Proteome of human HEK293 cells cultured in normoxia [1-451 of 8135]

Wild-type HEK293 cells, a human embryonic kidney-derived line, were grown for a week at normal atmospheric oxygen (21%) and whole-cell pellets were analysed by label-free proteomics. These cells are the normoxic reference for a study of how limited mitochondrial respiration reshapes lipid metabolism and ferroptosis defences.

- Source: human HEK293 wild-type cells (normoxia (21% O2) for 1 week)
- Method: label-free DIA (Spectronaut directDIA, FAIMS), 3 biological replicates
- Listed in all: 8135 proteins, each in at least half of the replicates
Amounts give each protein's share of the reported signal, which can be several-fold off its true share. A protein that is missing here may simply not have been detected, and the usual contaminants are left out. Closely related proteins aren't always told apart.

1. H4C1 – Histone H4  48000 ppm
2. ACTB – Actin, cytoplasmic 1  24000 ppm
3. H2AC11/H2AC7/H2AC12/… – Histone H2A type 1  23000 ppm
4. H2BC11 – Histone H2B type 1-J  21000 ppm
5. EEF1A1 – Elongation factor 1-alpha 1  12000 ppm
6. H1-4 – Histone H1.4  11000 ppm
7. VIM – Vimentin  9600 ppm
8. HNRNPA2B1 – Heterogeneous nuclear ribonucleoproteins A2/B1  9500 ppm
9. HSPA1A/HSPA1B – Heat shock 70 kDa protein 1A  8000 ppm
10. H2BC5 – Histone H2B type 1-D  6500 ppm
11. HNRNPA1 – Heterogeneous nuclear ribonucleoprotein A1  6300 ppm
12. TUBA1B – Tubulin alpha-1B chain  6100 ppm
13. NPM1 – Nucleophosmin  6000 ppm
14. TUBB4B – Tubulin beta-4B chain  5700 ppm
15. RPS27A – Ubiquitin-ribosomal protein eS31 fusion protein  5300 ppm
16. HSPD1 – 60 kDa heat shock protein, mitochondrial  5300 ppm
17. HSPE1 – 10 kDa heat shock protein, mitochondrial  5200 ppm
18. GAPDH – Glyceraldehyde-3-phosphate dehydrogenase  5200 ppm
19. YWHAB – 14-3-3 protein beta/alpha  5000 ppm
20. HSP90AB1 – Heat shock protein HSP 90-beta  5000 ppm
21. HNRNPC – Heterogeneous nuclear ribonucleoproteins C1/C2  5000 ppm
22. SFPQ – Splicing factor, proline- and glutamine-rich  4200 ppm
23. HNRNPK – Heterogeneous nuclear ribonucleoprotein K  4100 ppm
24. PPIA – Peptidyl-prolyl cis-trans isomerase A  4100 ppm
25. PKM – Pyruvate kinase PKM  4100 ppm
26. SLC25A6 – ADP/ATP translocase 3  4000 ppm
27. MDH2 – Malate dehydrogenase, mitochondrial  3900 ppm
28. HSP90B1 – Endoplasmin  3900 ppm
29. HNRNPU – Heterogeneous nuclear ribonucleoprotein U  3900 ppm
30. ATP5F1A – ATP synthase F(1) complex subunit alpha, mitochondrial  3700 ppm
31. CKB – Creatine kinase B-type  3600 ppm
32. ATP5F1B – ATP synthase F(1) complex subunit beta, mitochondrial  3500 ppm
33. DDX17 – Probable ATP-dependent RNA helicase DDX17  3400 ppm
34. KRT8 – Keratin, type II cytoskeletal 8  3400 ppm
35. DDX39B – Spliceosome RNA helicase DDX39B  3200 ppm
36. YWHAE – 14-3-3 protein epsilon  3100 ppm
37. MACROH2A1 – Core histone macro-H2A.1  3100 ppm
38. NCL – Nucleolin  3000 ppm
39. LDHB – L-lactate dehydrogenase B chain  2900 ppm
40. PDIA3 – Protein disulfide-isomerase A3  2900 ppm
41. PTBP1 – Polypyrimidine tract-binding protein 1  2900 ppm
42. HSPA8 – Heat shock cognate 71 kDa protein  2900 ppm
43. EEF2 – Elongation factor 2  2800 ppm
44. HNRNPA3 – Heterogeneous nuclear ribonucleoprotein A3  2700 ppm
45. PFN1 – Profilin-1  2700 ppm
46. HNRNPDL – Heterogeneous nuclear ribonucleoprotein D-like  2600 ppm
47. EIF4A1 – Eukaryotic initiation factor 4A-I  2500 ppm
48. HSPA5 – Endoplasmic reticulum chaperone BiP  2400 ppm
49. FUS – RNA-binding protein FUS  2200 ppm
50. DHX9 – ATP-dependent RNA helicase A  2200 ppm
51. SRSF1 – Serine/arginine-rich splicing factor 1  2200 ppm
52. HNRNPH1 – Heterogeneous nuclear ribonucleoprotein H  2200 ppm
53. GOT2 – Aspartate aminotransferase, mitochondrial  2200 ppm
54. PRDX1 – Peroxiredoxin-1  2100 ppm
55. PPIB – Peptidyl-prolyl cis-trans isomerase B  2100 ppm
56. PHB2 – Prohibitin-2  2000 ppm
57. P4HB – Protein disulfide-isomerase  2000 ppm
58. LMNB1 – Lamin-B1  1900 ppm
59. TPI1 – Triosephosphate isomerase  1900 ppm
60. LRRC59 – Leucine-rich repeat-containing protein 59  1900 ppm
61. H2AZ1/H2AZ2 – Histone H2A.Z  1900 ppm
62. RPL27A – Large ribosomal subunit protein uL15  1900 ppm
63. PHB1 – Prohibitin 1  1800 ppm
64. ENO1 – Alpha-enolase  1800 ppm
65. TUFM – Elongation factor Tu, mitochondrial  1800 ppm
66. NONO – Non-POU domain-containing octamer-binding protein  1800 ppm
67. EIF5A – Eukaryotic translation initiation factor 5A-1  1800 ppm
68. MIF – Macrophage migration inhibitory factor  1800 ppm
69. SRSF7 – Serine/arginine-rich splicing factor 7  1800 ppm
70. HSPA2 – Heat shock-related 70 kDa protein 2  1800 ppm
71. PRDX6 – Peroxiredoxin-6  1800 ppm
72. RAN – GTP-binding nuclear protein Ran  1800 ppm
73. PRKCSH – Glucosidase 2 subunit beta  1800 ppm
74. HNRNPL – Heterogeneous nuclear ribonucleoprotein L  1700 ppm
75. HSP90AA1 – Heat shock protein HSP 90-alpha  1700 ppm
76. RPS9 – Small ribosomal subunit protein uS4  1700 ppm
77. TAGLN2 – Transgelin-2  1700 ppm
78. HNRNPM – Heterogeneous nuclear ribonucleoprotein M  1700 ppm
79. PCBP2 – Poly(rC)-binding protein 2  1700 ppm
80. RPS18 – Small ribosomal subunit protein uS13  1700 ppm
81. KRT18 – Keratin, type I cytoskeletal 18  1600 ppm
82. DDX3X – ATP-dependent RNA helicase DDX3X  1600 ppm
83. RPS16 – Small ribosomal subunit protein uS9  1600 ppm
84. PGK1 – Phosphoglycerate kinase 1  1600 ppm
85. NME2 – Nucleoside diphosphate kinase B  1500 ppm
86. KRT19 – Keratin, type I cytoskeletal 19  1500 ppm
87. RPS25 – Small ribosomal subunit protein eS25  1500 ppm
88. ACTN4 – Alpha-actinin-4  1500 ppm
89. VDAC2 – Non-selective voltage-gated ion channel VDAC2  1500 ppm
90. HSPA9 – Stress-70 protein, mitochondrial  1500 ppm
91. RPL4 – Large ribosomal subunit protein uL4  1500 ppm
92. RPL8 – Large ribosomal subunit protein uL2  1500 ppm
93. RPS3 – Small ribosomal subunit protein uS3  1500 ppm
94. RPS3A – Small ribosomal subunit protein eS1  1500 ppm
95. RPL7 – Large ribosomal subunit protein uL30  1500 ppm
96. VCP – Transitional endoplasmic reticulum ATPase  1500 ppm
97. CANX – Calnexin  1500 ppm
98. HNRNPAB – Heterogeneous nuclear ribonucleoprotein A/B  1400 ppm
99. PDIA6 – Protein disulfide-isomerase A6  1400 ppm
100. RPS4X – Small ribosomal subunit protein eS4, X isoform  1400 ppm
101. EEF1G – Elongation factor 1-gamma  1400 ppm
102. TUBB – Tubulin beta chain  1400 ppm
103. BCAP31 – B-cell receptor-associated protein 31  1400 ppm
104. SRSF3 – Serine/arginine-rich splicing factor 3  1400 ppm
105. ALDOA – Fructose-bisphosphate aldolase A  1400 ppm
106. TPM4 – Tropomyosin alpha-4 chain  1300 ppm
107. SYNCRIP – Heterogeneous nuclear ribonucleoprotein Q  1300 ppm
108. YWHAZ – 14-3-3 protein zeta/delta  1300 ppm
109. GPI – Glucose-6-phosphate isomerase  1300 ppm
110. RPS13 – Small ribosomal subunit protein uS15  1300 ppm
111. RPL6 – Large ribosomal subunit protein eL6  1300 ppm
112. VDAC1 – Non-selective voltage-gated ion channel VDAC1  1300 ppm
113. CCT8 – T-complex protein 1 subunit theta  1300 ppm
114. RPL13 – Large ribosomal subunit protein eL13  1300 ppm
115. SNRPD2 – Small nuclear ribonucleoprotein Sm D2  1300 ppm
116. FASN – Fatty acid synthase  1300 ppm
117. RDX – Radixin  1300 ppm
118. RPL10A – Large ribosomal subunit protein uL1  1200 ppm
119. LDHA – L-lactate dehydrogenase A chain  1200 ppm
120. RPL22 – Large ribosomal subunit protein eL22  1200 ppm
121. SFN – 14-3-3 protein sigma  1200 ppm
122. RPL7A – Large ribosomal subunit protein eL8  1200 ppm
123. FBL – rRNA 2'-O-methyltransferase fibrillarin  1200 ppm
124. RPL14 – Large ribosomal subunit protein eL14  1200 ppm
125. ANXA2 – Annexin A2  1200 ppm
126. CALR – Calreticulin  1200 ppm
127. SNRPB – Small nuclear ribonucleoprotein-associated proteins B and B'  1200 ppm
128. RPL36 – Large ribosomal subunit protein eL36  1200 ppm
129. SNRPE – Small nuclear ribonucleoprotein E  1200 ppm
130. RPSA – Small ribosomal subunit protein uS2  1200 ppm
131. MYL6 – Myosin light polypeptide 6  1200 ppm
132. HNRNPR – Heterogeneous nuclear ribonucleoprotein R  1200 ppm
133. CFL1 – Cofilin-1  1200 ppm
134. SHMT2 – Serine hydroxymethyltransferase, mitochondrial  1200 ppm
135. PABPC1 – Polyadenylate-binding protein 1  1200 ppm
136. PARP1 – Poly [ADP-ribose] polymerase 1  1200 ppm
137. RPLP2 – Large ribosomal subunit protein P2  1200 ppm
138. RBMX – RNA-binding motif protein, X chromosome  1200 ppm
139. CLTC – Clathrin heavy chain 1  1200 ppm
140. FLNA – Filamin-A  1200 ppm
141. RPL30 – Large ribosomal subunit protein eL30  1100 ppm
142. COX4I1 – Cytochrome c oxidase subunit 4 isoform 1, mitochondrial  1100 ppm
143. DDX5 – Probable ATP-dependent RNA helicase DDX5  1100 ppm
144. CCT2 – T-complex protein 1 subunit beta  1100 ppm
145. XRCC5 – X-ray repair cross-complementing protein 5  1100 ppm
146. MATR3 – Matrin-3  1100 ppm
147. RPS10 – Small ribosomal subunit protein eS10  1100 ppm
148. RACK1 – Small ribosomal subunit protein RACK1  1100 ppm
149. DDOST – Dolichyl-diphosphooligosaccharide--protein glycosyltransferase 48 kDa subunit  1100 ppm
150. U2AF2 – Splicing factor U2AF 65 kDa subunit  1100 ppm
151. ERH – Enhancer of rudimentary homolog  1100 ppm
152. MYL12B – Myosin regulatory light chain 12B  1100 ppm
153. PRPF19 – Pre-mRNA-processing factor 19  1100 ppm
154. HMGN2 – Non-histone chromosomal protein HMG-17  1100 ppm
155. RPL23 – Large ribosomal subunit protein uL14  1100 ppm
156. LMNA – Prelamin-A/C  1100 ppm
157. GANAB – Neutral alpha-glucosidase AB  1000 ppm
158. RPS6 – Small ribosomal subunit protein eS6  1000 ppm
159. BANF1 – Barrier-to-autointegration factor  1000 ppm
160. CCT3 – T-complex protein 1 subunit gamma  1000 ppm
161. HNRNPA0 – Heterogeneous nuclear ribonucleoprotein A0  1000 ppm
162. KHSRP – Far upstream element-binding protein 2  1000 ppm
163. RPL27 – Large ribosomal subunit protein eL27  990 ppm
164. GLO1 – Lactoylglutathione lyase  990 ppm
165. TXNDC5 – Thioredoxin domain-containing protein 5  980 ppm
166. TXN – Thioredoxin  980 ppm
167. PDIA4 – Protein disulfide-isomerase A4  970 ppm
168. PRDX3 – Thioredoxin-dependent peroxide reductase, mitochondrial  970 ppm
169. ETFA – Electron transfer flavoprotein subunit alpha, mitochondrial  970 ppm
170. RPS11 – Small ribosomal subunit protein uS17  970 ppm
171. MYH9 – Myosin-9  970 ppm
172. RAB5C – Ras-related protein Rab-5C  970 ppm
173. DDX21 – Nucleolar RNA helicase 2  960 ppm
174. SRSF4 – Serine/arginine-rich splicing factor 4  960 ppm
175. KPNB1 – Importin subunit beta-1  960 ppm
176. PCNA – Proliferating cell nuclear antigen  960 ppm
177. UCHL1 – Ubiquitin carboxyl-terminal hydrolase isozyme L1  950 ppm
178. RPLP0 – Large ribosomal subunit protein uL10  950 ppm
179. RPL12 – Large ribosomal subunit protein uL11  940 ppm
180. RPL11 – Large ribosomal subunit protein uL5  940 ppm
181. ILF2 – Interleukin enhancer-binding factor 2  930 ppm
182. TMPO – Lamina-associated polypeptide 2, isoform alpha  930 ppm
183. ALYREF – THO complex subunit 4  930 ppm
184. ATP5F1C – ATP synthase F(1) complex subunit gamma, mitochondrial  920 ppm
185. RPS19 – Small ribosomal subunit protein eS19  920 ppm
186. RPL18 – Large ribosomal subunit protein eL18  920 ppm
187. RPS5 – Small ribosomal subunit protein uS7  920 ppm
188. CCT7 – T-complex protein 1 subunit eta  910 ppm
189. TCP1 – T-complex protein 1 subunit alpha  910 ppm
190. CS – Citrate synthase, mitochondrial  900 ppm
191. RPS2 – Small ribosomal subunit protein uS5  900 ppm
192. XRCC6 – X-ray repair cross-complementing protein 6  900 ppm
193. USP14 – Ubiquitin carboxyl-terminal hydrolase 14  890 ppm
194. RPL24 – Large ribosomal subunit protein eL24  890 ppm
195. RBBP7 – Histone-binding protein RBBP7  890 ppm
196. RPS20 – Small ribosomal subunit protein uS10  890 ppm
197. RPL15 – Large ribosomal subunit protein eL15  890 ppm
198. OAT – Ornithine aminotransferase, mitochondrial  890 ppm
199. CYB5R3 – NADH-cytochrome b5 reductase 3  890 ppm
200. PGRMC1 – Membrane-associated progesterone receptor component 1  890 ppm
201. RSL1D1 – Ribosomal L1 domain-containing protein 1  880 ppm
202. PRDX2 – Peroxiredoxin-2  880 ppm
203. ARF1 – ADP-ribosylation factor 1  880 ppm
204. YWHAQ – 14-3-3 protein theta  880 ppm
205. SLC25A3 – Solute carrier family 25 member 3  880 ppm
206. ANXA5 – Annexin A5  870 ppm
207. SNRNP70 – U1 small nuclear ribonucleoprotein 70 kDa  870 ppm
208. RAB11A – Ras-related protein Rab-11A  860 ppm
209. SNRPD3 – Small nuclear ribonucleoprotein Sm D3  850 ppm
210. HNRNPD – Heterogeneous nuclear ribonucleoprotein D0  840 ppm
211. SRSF9 – Serine/arginine-rich splicing factor 9  820 ppm
212. LAMP2 – Lysosome-associated membrane glycoprotein 2  820 ppm
213. MDH1 – Malate dehydrogenase, cytoplasmic  810 ppm
214. GDI2 – Rab GDP dissociation inhibitor beta  810 ppm
215. SNRPD1 – Small nuclear ribonucleoprotein Sm D1  810 ppm
216. RPL10 – Large ribosomal subunit protein uL16  800 ppm
217. PCBP1 – Poly(rC)-binding protein 1  800 ppm
218. RPS17 – Small ribosomal subunit protein eS17  800 ppm
219. EIF4A3 – Eukaryotic initiation factor 4A-III  800 ppm
220. RPS12 – Small ribosomal subunit protein eS12  790 ppm
221. CCT4 – T-complex protein 1 subunit delta  780 ppm
222. ATP1A1 – Sodium/potassium-transporting ATPase subunit alpha-1  780 ppm
223. ILF3 – Interleukin enhancer-binding factor 3  780 ppm
224. PPP1CA – Serine/threonine-protein phosphatase PP1-alpha catalytic subunit  780 ppm
225. TRIM28 – Transcription intermediary factor 1-beta  770 ppm
226. ELAVL1 – ELAV-like protein 1  770 ppm
227. AHCY – Adenosylhomocysteinase  770 ppm
228. GNB2 – Guanine nucleotide-binding protein G(I)/G(S)/G(T) subunit beta-2  770 ppm
229. FAU – Ubiquitin-like FUBI-ribosomal protein eS30 fusion protein  770 ppm
230. CTSD – Cathepsin D  760 ppm
231. PARK7 – Parkinson disease protein 7  760 ppm
232. RPS21 – Small ribosomal subunit protein eS21  760 ppm
233. RPN1 – Dolichyl-diphosphooligosaccharide--protein glycosyltransferase subunit 1  760 ppm
234. RPS14 – Small ribosomal subunit protein uS11  750 ppm
235. KPNA2 – Importin subunit alpha-1  750 ppm
236. DEK – Protein DEK  750 ppm
237. ATP5PO – ATP synthase peripheral stalk subunit OSCP, mitochondrial  740 ppm
238. HNRNPF – Heterogeneous nuclear ribonucleoprotein F  740 ppm
239. SSBP1 – Single-stranded DNA-binding protein, mitochondrial  740 ppm
240. TPM3 – Tropomyosin alpha-3 chain  740 ppm
241. RAB7A – Ras-related protein Rab-7a  730 ppm
242. BCLAF1 – Bcl-2-associated transcription factor 1  730 ppm
243. RPL28 – Large ribosomal subunit protein eL28  730 ppm
244. TRAP1 – Heat shock protein 75 kDa, mitochondrial  730 ppm
245. RALYL – RNA-binding Raly-like protein  730 ppm
246. AK2 – Adenylate kinase 2, mitochondrial  720 ppm
247. RPN2 – Dolichyl-diphosphooligosaccharide--protein glycosyltransferase subunit 2  720 ppm
248. PA2G4 – Proliferation-associated protein 2G4  710 ppm
249. LRPPRC – Leucine-rich PPR motif-containing protein, mitochondrial  710 ppm
250. ATP5PD – ATP synthase peripheral stalk subunit d, mitochondrial  700 ppm
251. ACAA2 – 3-ketoacyl-CoA thiolase, mitochondrial  700 ppm
252. RAP1B – Ras-related protein Rap-1b  700 ppm
253. RPL3 – Large ribosomal subunit protein uL3  690 ppm
254. RPL5 – Large ribosomal subunit protein uL18  690 ppm
255. RPL31 – Large ribosomal subunit protein eL31  690 ppm
256. STOML2 – Stomatin-like protein 2, mitochondrial  690 ppm
257. SRSF2 – Serine/arginine-rich splicing factor 2  690 ppm
258. SET – Protein SET  680 ppm
259. PRDX4 – Peroxiredoxin-4  680 ppm
260. C1QBP – Complement component 1 Q subcomponent-binding protein, mitochondrial  670 ppm
261. EEF1B2 – Elongation factor 1-beta  670 ppm
262. RPL26 – Large ribosomal subunit protein uL24  670 ppm
263. LMNB2 – Lamin-B2  670 ppm
264. SYNE1 – Nesprin-1  660 ppm
265. ATP5PB – ATP synthase peripheral stalk subunit b, mitochondrial  660 ppm
266. RPL23A – Large ribosomal subunit protein uL23  660 ppm
267. CLIC1 – Chloride intracellular channel protein 1  660 ppm
268. TOP2A – DNA topoisomerase 2-alpha  660 ppm
269. SSB – Lupus La protein  660 ppm
270. STIP1 – Stress-induced-phosphoprotein 1  660 ppm
271. RPS27 – Small ribosomal subunit protein eS27  650 ppm
272. CALU – Calumenin  650 ppm
273. YBX3 – Y-box-binding protein 3  650 ppm
274. CCT5 – T-complex protein 1 subunit epsilon  650 ppm
275. ETFB – Electron transfer flavoprotein subunit beta  640 ppm
276. HADHA – Trifunctional enzyme subunit alpha, mitochondrial  640 ppm
277. DLD – Dihydrolipoyl dehydrogenase, mitochondrial  640 ppm
278. SARNP – SAP domain-containing ribonucleoprotein  640 ppm
279. RPL35A – Large ribosomal subunit protein eL33  640 ppm
280. UBA1 – Ubiquitin-like modifier-activating enzyme 1  640 ppm
281. RPS8 – Small ribosomal subunit protein eS8  640 ppm
282. SLC25A11 – Mitochondrial 2-oxoglutarate/malate carrier protein  640 ppm
283. EEF1D – Elongation factor 1-delta  640 ppm
284. HP1BP3 – Heterochromatin protein 1-binding protein 3  640 ppm
285. ACAT1 – Acetyl-CoA acetyltransferase, mitochondrial  640 ppm
286. PLD3 – 5'-3' exonuclease PLD3  630 ppm
287. RPL9 – Large ribosomal subunit protein uL6  630 ppm
288. MARCKS – Myristoylated alanine-rich C-kinase substrate  630 ppm
289. APMAP – Adipocyte plasma membrane-associated protein  630 ppm
290. TOMM22 – Mitochondrial import receptor subunit TOM22 homolog  630 ppm
291. ST13 – Hsc70-interacting protein  630 ppm
292. SLC1A5 – Neutral amino acid transporter B(0)  630 ppm
293. AIFM1 – Apoptosis-inducing factor 1, mitochondrial  620 ppm
294. MT-CO2 – Cytochrome c oxidase subunit 2  620 ppm
295. ARHGDIA – Rho GDP-dissociation inhibitor 1  620 ppm
296. MYBBP1A – Myb-binding protein 1A  610 ppm
297. CKAP4 – Cytoskeleton-associated protein 4  610 ppm
298. SDHA – Succinate dehydrogenase [ubiquinone] flavoprotein subunit, mitochondrial  600 ppm
299. PSAP – Prosaposin  600 ppm
300. NME1 – Nucleoside diphosphate kinase A  600 ppm
301. SFXN1 – Sideroflexin-1  600 ppm
302. NSDHL – Sterol-4-alpha-carboxylate 3-dehydrogenase, decarboxylating  600 ppm
303. GLUD1 – Glutamate dehydrogenase 1, mitochondrial  600 ppm
304. HEXB – Beta-hexosaminidase subunit beta  600 ppm
305. SF3B1 – Splicing factor 3B subunit 1  600 ppm
306. PHGDH – D-3-phosphoglycerate dehydrogenase  600 ppm
307. RPL34 – Large ribosomal subunit protein eL34  590 ppm
308. ALDH18A1 – Delta-1-pyrroline-5-carboxylate synthase  590 ppm
309. RPL17 – Large ribosomal subunit protein uL22  590 ppm
310. RPL38 – Large ribosomal subunit protein eL38  590 ppm
311. SSR4 – Translocon-associated protein subunit delta  590 ppm
312. HADHB – Trifunctional enzyme subunit beta, mitochondrial  590 ppm
313. CCT6A – T-complex protein 1 subunit zeta  590 ppm
314. COX5B – Cytochrome c oxidase subunit 5B, mitochondrial  580 ppm
315. HNRNPH3 – Heterogeneous nuclear ribonucleoprotein H3  580 ppm
316. MYH10 – Myosin-10  580 ppm
317. UQCRFS1 – Cytochrome b-c1 complex subunit Rieske, mitochondrial  570 ppm
318. SUPT16H – FACT complex subunit SPT16  570 ppm
319. TKT – Transketolase  570 ppm
320. ATP2A2 – Sarcoplasmic/endoplasmic reticulum calcium ATPase 2  570 ppm
321. PLS3 – Plastin-3  560 ppm
322. HACD3 – Very-long-chain (3R)-3-hydroxyacyl-CoA dehydratase 3  560 ppm
323. IDH3A – Isocitrate dehydrogenase [NAD] subunit alpha, mitochondrial  560 ppm
324. HSD17B4 – Peroxisomal multifunctional enzyme type 2  560 ppm
325. TUBB2B – Tubulin beta-2B chain  560 ppm
326. PDCD5 – Programmed cell death protein 5  550 ppm
327. RCN1 – Reticulocalbin-1  550 ppm
328. ACLY – ATP-citrate synthase  550 ppm
329. KHDRBS1 – KH domain-containing, RNA-binding, signal transduction-associated protein 1  550 ppm
330. UBE2N – Ubiquitin-conjugating enzyme E2 N  550 ppm
331. TOMM40 – Mitochondrial import receptor subunit TOM40 homolog  550 ppm
332. HSD17B10 – 3-hydroxyacyl-CoA dehydrogenase type-2  550 ppm
333. SUB1 – Activated RNA polymerase II transcriptional coactivator p15  540 ppm
334. RNPS1 – RNA-binding protein with serine-rich domain 1  540 ppm
335. H1-10 – Histone H1.10  540 ppm
336. RPS15A – Small ribosomal subunit protein uS8  530 ppm
337. COX6C – Cytochrome c oxidase subunit 6C  530 ppm
338. SNRPA – U1 small nuclear ribonucleoprotein A  530 ppm
339. FUBP1 – Far upstream element-binding protein 1  530 ppm
340. TMED10 – Transmembrane emp24 domain-containing protein 10  520 ppm
341. TBCA – Tubulin-specific chaperone A  520 ppm
342. ERP29 – Endoplasmic reticulum resident protein 29  520 ppm
343. CBX3 – Chromobox protein homolog 3  520 ppm
344. SHROOM1 – Protein Shroom1  520 ppm
345. BASP1 – Brain acid soluble protein 1  520 ppm
346. RPL36AL – Ribosomal protein eL42-like  520 ppm
347. PABPN1 – Polyadenylate-binding protein 2  520 ppm
348. PGD – 6-phosphogluconate dehydrogenase, decarboxylating  520 ppm
349. SAFB2 – Scaffold attachment factor B2  520 ppm
350. NPC2 – NPC intracellular cholesterol transporter 2  510 ppm
351. RALY – RNA-binding protein Raly  510 ppm
352. GSTO1 – Glutathione S-transferase omega-1  510 ppm
353. SPTAN1 – Spectrin alpha chain, non-erythrocytic 1  510 ppm
354. TIMM50 – Mitochondrial import inner membrane translocase subunit TIM50  510 ppm
355. RUVBL2 – RuvB-like 2  510 ppm
356. ACAT2 – Acetyl-CoA acetyltransferase, cytosolic  510 ppm
357. EZR – Ezrin  500 ppm
358. FSCN1 – Fascin  500 ppm
359. ECH1 – Delta(3,5)-Delta(2,4)-dienoyl-CoA isomerase, mitochondrial  500 ppm
360. RTN4 – Reticulon-4  500 ppm
361. GATD3 – Glutamine amidotransferase-like class 1 domain-containing protein 3, mitochondrial  500 ppm
362. PRMT1 – Protein arginine N-methyltransferase 1  500 ppm
363. ATP5F1D – ATP synthase F(1) complex subunit delta, mitochondrial  500 ppm
364. NPEPPS – Puromycin-sensitive aminopeptidase  490 ppm
365. ATP5MG – ATP synthase F(0) complex subunit g, mitochondrial  490 ppm
366. PRPF8 – Pre-mRNA-processing-splicing factor 8  490 ppm
367. LMAN2 – Vesicular integral-membrane protein VIP36  490 ppm
368. EFTUD2 – 116 kDa U5 small nuclear ribonucleoprotein component  490 ppm
369. SRP9 – Signal recognition particle 9 kDa protein  490 ppm
370. NDUFS3 – NADH dehydrogenase [ubiquinone] iron-sulfur protein 3, mitochondrial  490 ppm
371. HSPA4 – Heat shock 70 kDa protein 4  480 ppm
372. NACA – Nascent polypeptide-associated complex subunit alpha, muscle-specific form  480 ppm
373. HNRNPUL1 – Heterogeneous nuclear ribonucleoprotein U-like protein 1  480 ppm
374. DDB1 – DNA damage-binding protein 1  480 ppm
375. DARS1 – Aspartate--tRNA ligase, cytoplasmic  480 ppm
376. RPS7 – Small ribosomal subunit protein eS7  480 ppm
377. PGAM1 – Phosphoglycerate mutase 1  480 ppm
378. ATAD3B – ATPase family AAA domain-containing protein 3B  480 ppm
379. SNRNP200 – U5 small nuclear ribonucleoprotein 200 kDa helicase  480 ppm
380. SERPINH1 – Serpin H1  480 ppm
381. VAPA – Vesicle-associated membrane protein-associated protein A  470 ppm
382. SNRPA1 – U2 small nuclear ribonucleoprotein A'  470 ppm
383. RBM14 – RNA-binding protein 14  470 ppm
384. PPP2R1A – Serine/threonine-protein phosphatase 2A 65 kDa regulatory subunit A alpha isoform  470 ppm
385. RPL35 – Large ribosomal subunit protein uL29  460 ppm
386. NUDC – Nuclear migration protein nudC  460 ppm
387. RPS28 – Small ribosomal subunit protein eS28  460 ppm
388. MYH11 – Myosin-11  460 ppm
389. U2AF1 – Splicing factor U2AF 35 kDa subunit  460 ppm
390. RANBP1 – Ran-specific GTPase-activating protein  460 ppm
391. SF3B2 – Splicing factor 3B subunit 2  460 ppm
392. FLOT1 – Flotillin-1  460 ppm
393. BSG – Basigin  460 ppm
394. PEBP1 – Phosphatidylethanolamine-binding protein 1  460 ppm
395. TOP1 – DNA topoisomerase 1  460 ppm
396. MKI67 – Proliferation marker protein Ki-67  460 ppm
397. PRDX5 – Peroxiredoxin-5, mitochondrial  460 ppm
398. HLA-B – HLA class I histocompatibility antigen, B alpha chain  460 ppm
399. RCC1 – Regulator of chromosome condensation  460 ppm
400. STMN1 – Stathmin  450 ppm
401. PRKDC – DNA-dependent protein kinase catalytic subunit  450 ppm
402. DHX15 – ATP-dependent RNA helicase DHX15  450 ppm
403. SPTBN1 – Spectrin beta chain, non-erythrocytic 1  450 ppm
404. RBM8A – RNA-binding protein 8A  450 ppm
405. PDHB – Pyruvate dehydrogenase E1 component subunit beta, mitochondrial  450 ppm
406. EIF3C – Eukaryotic translation initiation factor 3 subunit C  440 ppm
407. LGALS3BP – Galectin-3-binding protein  440 ppm
408. RPL18A – Large ribosomal subunit protein eL20  440 ppm
409. CPVL – Probable serine carboxypeptidase CPVL  440 ppm
410. RHOA – Transforming protein RhoA  440 ppm
411. COX5A – Cytochrome c oxidase subunit 5A, mitochondrial  440 ppm
412. GSTP1 – Glutathione S-transferase P  440 ppm
413. PSMB6 – Proteasome subunit beta type-6  430 ppm
414. SOD1 – Superoxide dismutase [Cu-Zn]  430 ppm
415. SND1 – Staphylococcal nuclease domain-containing protein 1  430 ppm
416. DDT – D-dopachrome decarboxylase  430 ppm
417. NOP56 – Nucleolar protein 56  430 ppm
418. IMMT – MICOS complex subunit MIC60  420 ppm
419. PMPCB – Mitochondrial-processing peptidase subunit beta  420 ppm
420. CLTA – Clathrin light chain A  420 ppm
421. EMD – Emerin  420 ppm
422. ACO2 – Aconitate hydratase, mitochondrial  420 ppm
423. LBR – Delta(14)-sterol reductase LBR  420 ppm
424. SSRP1 – FACT complex subunit SSRP1  420 ppm
425. PPP2CB – Serine/threonine-protein phosphatase 2A catalytic subunit beta isoform  420 ppm
426. CAND1 – Cullin-associated NEDD8-dissociated protein 1  420 ppm
427. RPL13A – Large ribosomal subunit protein uL13  420 ppm
428. CLPX – ATP-dependent clpX-like chaperone, mitochondrial  410 ppm
429. PABPC4 – Polyadenylate-binding protein 4  410 ppm
430. PSMA7 – Proteasome subunit alpha type-7  410 ppm
431. IGF2BP1 – Insulin-like growth factor 2 mRNA-binding protein 1  410 ppm
432. ITGB1 – Integrin beta-1  410 ppm
433. MCM5 – DNA replication licensing factor MCM5  410 ppm
434. ECHS1 – Enoyl-CoA hydratase, mitochondrial  410 ppm
435. TBCB – Tubulin-folding cofactor B  410 ppm
436. IRS4 – Insulin receptor substrate 4  410 ppm
437. RCC2 – Protein RCC2  410 ppm
438. OLA1 – Obg-like ATPase 1  400 ppm
439. ANXA1 – Annexin A1  400 ppm
440. PSIP1 – PC4 and SFRS1-interacting protein  400 ppm
441. FKBP3 – Peptidyl-prolyl cis-trans isomerase FKBP3  400 ppm
442. RBBP4 – Histone-binding protein RBBP4  390 ppm
443. SRRM2 – Serine/arginine repetitive matrix protein 2  390 ppm
444. SMARCA5 – SWI/SNF-related matrix-associated actin-dependent regulator of chromatin subfamily A member 5  390 ppm
445. CCDC6 – Coiled-coil domain-containing protein 6  390 ppm
446. SDHB – Succinate dehydrogenase [ubiquinone] iron-sulfur subunit, mitochondrial  390 ppm
447. ELOB – Elongin-B  390 ppm
448. MRPL12 – Large ribosomal subunit protein bL12m  390 ppm
449. ARPC4 – Actin-related protein 2/3 complex subunit 4  390 ppm
450. H3-3A – Histone H3.3  390 ppm
451. CBX1 – Chromobox protein homolog 1  380 ppm

Histones, actin, translation elongation factor, hnRNPs, chaperones and glycolytic enzymes head the list, as expected for a proliferating cultured line. Creatine kinase B and vimentin rank high, both well expressed in HEK293 cells.